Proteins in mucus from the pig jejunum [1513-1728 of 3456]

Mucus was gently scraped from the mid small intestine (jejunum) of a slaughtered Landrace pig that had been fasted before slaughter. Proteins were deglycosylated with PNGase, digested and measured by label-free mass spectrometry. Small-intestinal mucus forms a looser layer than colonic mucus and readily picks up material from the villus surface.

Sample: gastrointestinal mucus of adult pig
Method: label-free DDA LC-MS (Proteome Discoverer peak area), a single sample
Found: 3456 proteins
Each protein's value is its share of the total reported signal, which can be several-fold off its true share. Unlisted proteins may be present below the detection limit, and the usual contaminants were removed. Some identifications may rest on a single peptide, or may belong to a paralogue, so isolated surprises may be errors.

| rank | gene | description | amount (ppm) |
| --- | --- | --- | --- |
| 1513 | PSMB2 | Proteasome subunit beta 2 | 45 |
| 1514 | STX4 | Syntaxin 4 | 45 |
| 1515 | GBA2 | Non-lysosomal glucosylceramidase | 45 |
| 1516 | NIFK | Nucleolar protein interacting with the FHA domain of MKI67 | 45 |
| 1517 | RGN | Regucalcin | 45 |
| 1518 | PFDN6 | Prefoldin subunit 6 | 45 |
| 1519 | PDK3 | Protein-serine/threonine kinase | 45 |
| 1520 | YARS | Tyrosine--tRNA ligase | 44 |
| 1521 | SLC39A14 | Solute carrier family 39 member 14 | 44 |
| 1522 | CASZ1 | Castor zinc finger 1 | 44 |
| 1523 | ARL8A | ADP ribosylation factor like GTPase 8A | 44 |
| 1524 | MAGOH | Mago homolog, exon junction complex subunit | 44 |
| 1525 | MAT2B | Methionine adenosyltransferase 2B | 44 |
| 1526 | OGDHL | Oxoglutarate dehydrogenase like | 44 |
| 1527 | BRD3 | Bromodomain containing 3 | 44 |
| 1528 | FKBP8 | Peptidylprolyl isomerase | 44 |
| 1529 | TSTA3 | Tissue specific transplantation antigen P35B | 44 |
| 1530 | PSMB9 | Proteasome subunit beta | 44 |
| 1531 | PCCA | Propionyl-CoA carboxylase alpha chain, mitochondrial | 44 |
| 1532 | AP3D1 | AP-3 complex subunit delta-1 isoform 3 | 44 |
| 1533 | RAB13 | Uncharacterized protein | 44 |
| 1534 | CNTF | Ciliary neurotrophic factor | 44 |
| 1535 | PREP | Prolyl endopeptidase | 44 |
| 1536 | SLC27A2 | Uncharacterized protein | 44 |
| 1537 | GHITM | Growth hormone-inducible transmembrane protein | 44 |
| 1538 | UBXN4 | UBX domain protein 4 | 43 |
| 1539 | MTDH | Metadherin | 43 |
| 1540 | PCYT2 | Ethanolamine-phosphate cytidylyltransferase isoform 1 | 43 |
| 1541 | UNC13A | Uncharacterized protein | 43 |
| 1542 | NSUN2 | NOP2/Sun RNA methyltransferase 2 | 43 |
| 1543 | USP7 | Ubiquitin specific peptidase 7 | 43 |
| 1544 | LOC102167481 | Docosahexaenoic acid omega-hydroxylase CYP4F3-like | 43 |
| 1545 | PPIF | Peptidyl-prolyl cis-trans isomerase F, mitochondrial | 43 |
| 1546 | ENPP7 | Ectonucleotide pyrophosphatase/phosphodiesterase 7 | 43 |
| 1547 | ARHGEF16 | Rho guanine nucleotide exchange factor 16 | 43 |
| 1548 | TREH | Trehalase | 43 |
| 1549 | S100G | Protein S100-G | 43 |
| 1550 | SPAG8 | Sperm associated antigen 8 | 43 |
| 1551 | IFI44L | Interferon induced protein 44 like | 43 |
| 1552 | ADSL | Uncharacterized protein | 43 |
| 1553 | ANKDD1A | Ankyrin repeat and death domain containing 1A | 43 |
| 1554 | OSBP | Oxysterol-binding protein | 43 |
| 1555 | PZP | Uncharacterized protein | 43 |
| 1556 | ITPA | Inosine triphosphatase | 43 |
| 1557 | ATAD1 | ATPase family AAA domain containing 1 | 42 |
| 1558 | NUDT21 | Cleavage and polyadenylation specificity factor subunit 5 | 42 |
| 1559 | TAOK3 | TAO kinase 3 | 42 |
| 1560 | NCKAP1 | NCK associated protein 1 | 42 |
| 1561 | HYI | Putative hydroxypyruvate isomerase | 42 |
| 1562 | STAT3 | Signal transducer and activator of transcription | 42 |
| 1563 | PECR | Peroxisomal trans-2-enoyl-CoA reductase | 42 |
| 1564 | GFM1 | Elongation factor G, mitochondrial | 42 |
| 1565 | BRDT | Bromodomain testis associated | 42 |
| 1566 | A0A480RQR3 | Arylamine N-acetyltransferase 1 isoform b | 42 |
| 1567 | TPP2 | Tripeptidyl peptidase 2 | 42 |
| 1568 | KYAT3 | Kynurenine aminotransferase 3 | 42 |
| 1569 | TNIK | TRAF2 and NCK interacting kinase | 42 |
| 1570 | PPP1R7 | Uncharacterized protein | 42 |
| 1571 | PTK2B | Protein tyrosine kinase 2 beta | 42 |
| 1572 | RANBP6 | RAN binding protein 6 | 42 |
| 1573 | EIF4E2 | Eukaryotic translation initiation factor 4E family member 2 | 42 |
| 1574 | SSRP1 | FACT complex subunit SSRP1 | 42 |
| 1575 | SYPL1 | Synaptophysin like 1 | 42 |
| 1576 | SLC15A1 | Uncharacterized protein | 41 |
| 1577 | GATAD2A | GATA zinc finger domain containing 2A | 41 |
| 1578 | UPF1 | UPF1 RNA helicase and ATPase | 41 |
| 1579 | IKBKB | Inhibitor of nuclear factor kappa B kinase subunit beta | 41 |
| 1580 | CEPT1 | Choline/ethanolamine phosphotransferase 1 | 41 |
| 1581 | GNS | N-acetylglucosamine-6-sulfatase | 41 |
| 1582 | BIN2 | Bridging integrator 2 | 41 |
| 1583 | PLCG2 | 1-phosphatidylinositol 4,5-bisphosphate phosphodiesterase gamma | 41 |
| 1584 | PSME3 | Proteasome activator complex subunit 3 | 41 |
| 1585 | GSDMD | Gasdermin D | 41 |
| 1586 | GPX1 | Glutathione peroxidase | 41 |
| 1587 | TIMM44 | Mitochondrial import inner membrane translocase subunit TIM44 | 41 |
| 1588 | BCAP29 | B cell receptor associated protein 29 | 40 |
| 1589 | SCYL1 | SCY1 like pseudokinase 1 | 40 |
| 1590 | RCC1 | Regulator of chromosome condensation 1 | 40 |
| 1591 | PLPP1 | Phospholipid phosphatase 1 | 40 |
| 1592 | DRG2 | Developmentally regulated GTP binding protein 2 | 40 |
| 1593 | NAGK | N-acetylglucosamine kinase | 40 |
| 1594 | CD3G | T-cell surface glycoprotein CD3 gamma chain | 40 |
| 1595 | CNNM4 | Cyclin and CBS domain divalent metal cation transport mediator 4 | 40 |
| 1596 | PPIH | Peptidylprolyl isomerase H | 40 |
| 1597 | MX1 | Interferon-induced GTP-binding protein Mx1 | 40 |
| 1598 | YKT6 | Uncharacterized protein | 40 |
| 1599 | PTPA | Serine/threonine-protein phosphatase 2A activator | 40 |
| 1600 | VPS25 | Vacuolar protein sorting 25 homolog | 40 |
| 1601 | TMED7 | Transmembrane emp24 domain-containing protein 7 | 40 |
| 1602 | GPT2 | Glutamic--pyruvic transaminase 2 | 40 |
| 1603 | ABRAXAS2 | Abraxas 2, BRISC complex subunit | 40 |
| 1604 | UAP1 | UDP-N-acetylglucosamine pyrophosphorylase 1 | 40 |
| 1605 | UBE2V2 | Uncharacterized protein | 39 |
| 1606 | UBE2V1 | Uncharacterized protein | 39 |
| 1607 | GAK | Cyclin G associated kinase | 39 |
| 1608 | NCBP1 | Nuclear cap binding protein subunit 1 | 39 |
| 1609 | CD47 | Leukocyte surface antigen CD47 | 39 |
| 1610 | DNAJC10 | DnaJ heat shock protein family (Hsp40) member C10 | 39 |
| 1611 | PVR | Poliovirus receptor | 39 |
| 1612 | RMDN3 | Regulator of microtubule dynamics 3 | 39 |
| 1613 | RNF5 | E3 ubiquitin-protein ligase RNF5 | 39 |
| 1614 | RTN3 | Reticulon | 39 |
| 1615 | STK26 | Uncharacterized protein | 39 |
| 1616 | RASAL3 | RAS protein activator like 3 | 39 |
| 1617 | ASPH | Aspartate beta-hydroxylase | 39 |
| 1618 | HPRT1 | Hypoxanthine-guanine phosphoribosyltransferase | 39 |
| 1619 | RAB18 | RAB18, member RAS oncogene family | 39 |
| 1620 | ACTL6A | Actin like 6A | 39 |
| 1621 | PKP2 | Plakophilin 2 | 39 |
| 1622 | GNPDA1 | Glucosamine-6-phosphate isomerase | 39 |
| 1623 | SNX6 | Uncharacterized protein | 38 |
| 1624 | GALNT7 | Polypeptide N-acetylgalactosaminyltransferase | 38 |
| 1625 | TDP2 | Tyrosyl-DNA phosphodiesterase 2 | 38 |
| 1626 | SNRPA1 | Small nuclear ribonucleoprotein polypeptide A' | 38 |
| 1627 | ACBD5 | Acyl-CoA binding domain containing 5 | 38 |
| 1628 | SLC26A6 | Solute carrier family 26 member 6 | 38 |
| 1629 | NSDHL | NAD(P) dependent steroid dehydrogenase-like | 38 |
| 1630 | RBKS | Ribokinase | 38 |
| 1631 | HRG | Uncharacterized protein | 38 |
| 1632 | IDE | Insulin degrading enzyme | 38 |
| 1633 | SULT1B1 | Sulfotransferase | 38 |
| 1634 | LOC100526209 | Uncharacterized protein | 38 |
| 1635 | LARP1 | La ribonucleoprotein domain family member 1 | 37 |
| 1636 | SLC25A12 | Solute carrier family 25 member 12 | 37 |
| 1637 | PIP4K2A | Phosphatidylinositol 5-phosphate 4-kinase type-2 alpha | 37 |
| 1638 | FEN1 | Flap endonuclease 1 | 37 |
| 1639 | MRPL3 | Large ribosomal subunit protein uL3m | 37 |
| 1640 | MOGS | Mannosyl-oligosaccharide glucosidase | 37 |
| 1641 | ZNF106 | Zinc finger protein 106 | 37 |
| 1642 | GOLGA2 | Uncharacterized protein | 37 |
| 1643 | MGAT2 | Alpha-1,6-mannosyl-glycoprotein 2-beta-N-acetylglucosaminyltransferase | 37 |
| 1644 | MALSU1 | Mitochondrial assembly of ribosomal large subunit 1 | 37 |
| 1645 | SRRM2 | Serine/arginine repetitive matrix 2 | 37 |
| 1646 | CDC42BPB | CDC42 binding protein kinase beta | 37 |
| 1647 | LOC100513291 | Uncharacterized protein | 37 |
| 1648 | APOO | Apolipoprotein O | 37 |
| 1649 | AP3M1 | Adaptor related protein complex 3 subunit mu 1 | 37 |
| 1650 | UBE2Z | Ubiquitin-conjugating enzyme E2 Z | 37 |
| 1651 | MX2 | Interferon-induced GTP-binding protein Mx2 | 37 |
| 1652 | ACSF2 | Acyl-CoA synthetase family member 2 | 37 |
| 1653 | CPNE3 | Copine 3 | 36 |
| 1654 | GCG | Pro-glucagon | 36 |
| 1655 | ANKRD44 | Ankyrin repeat domain 44 | 36 |
| 1656 | TXNDC12 | Thioredoxin domain containing 12 | 36 |
| 1657 | ACIN1 | Apoptotic chromatin condensation inducer 1 | 36 |
| 1658 | RPL38 | Ribosomal protein L38 | 36 |
| 1659 | CISD2 | CDGSH iron sulfur domain 2 | 36 |
| 1660 | MICALL2 | MICAL like 2 | 36 |
| 1661 | NCK1 | Cytoplasmic protein | 36 |
| 1662 | DARS2 | Aspartyl-tRNA synthetase 2, mitochondrial | 36 |
| 1663 | OSGEP | O-sialoglycoprotein endopeptidase | 35 |
| 1664 | SLC37A4 | Solute carrier family 37 member 4 | 35 |
| 1665 | PCYT1A | Phosphate cytidylyltransferase 1, choline, alpha | 35 |
| 1666 | BRD4 | Bromodomain containing 4 | 35 |
| 1667 | VTA1 | Vesicle trafficking 1 | 35 |
| 1668 | TJP1 | Tight junction protein 1 | 35 |
| 1669 | ADSS2 | Adenylosuccinate synthetase isozyme 2 | 35 |
| 1670 | ASNA1 |  | 35 |
| 1671 | GSPT1 | Eukaryotic peptide chain release factor GTP-binding subunit ERF3A isoform 1 | 35 |
| 1672 | METAP1 | Methionine aminopeptidase | 35 |
| 1673 | TUBAL3 | Tubulin alpha chain | 35 |
| 1674 | ARHGAP17 | Rho GTPase activating protein 17 | 35 |
| 1675 | DNAJC6 | DnaJ heat shock protein family (Hsp40) member C6 | 35 |
| 1676 | GAMT | Guanidinoacetate N-methyltransferase | 35 |
| 1677 | MRPL49 | Mitochondrial ribosomal protein L49 | 35 |
| 1678 | NPG2 | Protegrin-2 | 35 |
| 1679 | MPC2 | Mitochondrial pyruvate carrier | 35 |
| 1680 | CREB3L3 | cAMP responsive element binding protein 3 like 3 | 35 |
| 1681 | CYB5R1 | Cytochrome b5 reductase 1 | 35 |
| 1682 | QSOX1 | Sulfhydryl oxidase | 34 |
| 1683 | CD8B | Ig-like domain-containing protein | 34 |
| 1684 | PNN | Uncharacterized protein | 34 |
| 1685 | RSC1A1 | Regulatory solute carrier protein family 1 member 1 | 34 |
| 1686 | FAM83H | Family with sequence similarity 83 member H | 34 |
| 1687 | ATL3 | Atlastin GTPase 3 | 34 |
| 1688 | USP39 | Ubiquitin specific peptidase 39 | 34 |
| 1689 | AUP1 | AUP1 lipid droplet regulating VLDL assembly factor | 34 |
| 1690 | MOGAT2 | Monoacylglycerol O-acyltransferase 2 | 34 |
| 1691 | PSMD6 | Proteasome 26S subunit, non-ATPase 6 | 34 |
| 1692 | HSD11B2 | Hydroxysteroid 11-beta dehydrogenase 2 | 34 |
| 1693 | HMGCL | 3-hydroxy-3-methylglutaryl-CoA lyase | 34 |
| 1694 | UBR4 | Ubiquitin protein ligase E3 component n-recognin 4 | 34 |
| 1695 | PLEKHA5 | Pleckstrin homology domain containing A5 | 34 |
| 1696 | CASK | Calcium/calmodulin dependent serine protein kinase | 34 |
| 1697 | LANCL2 | LanC like 2 | 34 |
| 1698 | FDPS | Farnesyl diphosphate synthase | 34 |
| 1699 | CYBA | Cytochrome b-245 light chain | 34 |
| 1700 | XPO1 | Exportin 1 | 34 |
| 1701 | ERO1B | Endoplasmic reticulum oxidoreductase 1 beta | 34 |
| 1702 | CRKL | CRK like proto-oncogene, adaptor protein | 34 |
| 1703 | PAPOLA | Poly(A) polymerase | 34 |
| 1704 | PSPH | Phosphoserine phosphatase | 34 |
| 1705 | UACA | Uveal autoantigen with coiled-coil domains and ankyrin repeats | 34 |
| 1706 | PDIA5 | Protein disulfide isomerase family A member 5 | 33 |
| 1707 | SLC44A4 | Choline transporter-like protein 4 | 33 |
| 1708 | SNU13 | Uncharacterized protein | 33 |
| 1709 | APAF1 | Apoptotic peptidase activating factor 1 | 33 |
| 1710 | RBM15 | Putative RNA-binding protein 15 isoform 2 | 33 |
| 1711 | TMX1 | Thioredoxin-related transmembrane protein 1 | 33 |
| 1712 | CLIC4 | Chloride intracellular channel protein | 33 |
| 1713 | NDUFA6 | NADH dehydrogenase [ubiquinone] 1 alpha subcomplex subunit 6 | 33 |
| 1714 | VAMP3 | V-SNARE coiled-coil homology domain-containing protein | 33 |
| 1715 | PAFAH1B1 | Platelet-activating factor acetylhydrolase IB subunit alpha | 33 |
| 1716 | DENND2D | DENN domain containing 2D | 33 |
| 1717 | GRAMD2B | GRAM domain containing 2B | 33 |
| 1718 | TCEA1 | Transcription elongation factor A1 | 33 |
| 1719 | CARMIL1 | Capping protein regulator and myosin 1 linker 1 | 33 |
| 1720 | CMPK2 | Cytidine/uridine monophosphate kinase 2 | 33 |
| 1721 | VAT1 | Synaptic vesicle membrane protein VAT-1 homolog | 33 |
| 1722 | PMM2 | Uncharacterized protein | 33 |
| 1723 | CASP1 | Caspase-1 | 33 |
| 1724 | DPM1 | Dolichol-phosphate mannosyltransferase subunit 1 | 33 |
| 1725 | ACBD3 | ACB domain-containing protein | 33 |
| 1726 | DRG1 | Developmentally-regulated GTP-binding protein 1 | 33 |
| 1727 | CYFIP2 | Cytoplasmic FMR1-interacting protein | 33 |
| 1728 | MPDU1 | Mannose-P-dolichol utilization defect 1 protein isoform 1 | 33 |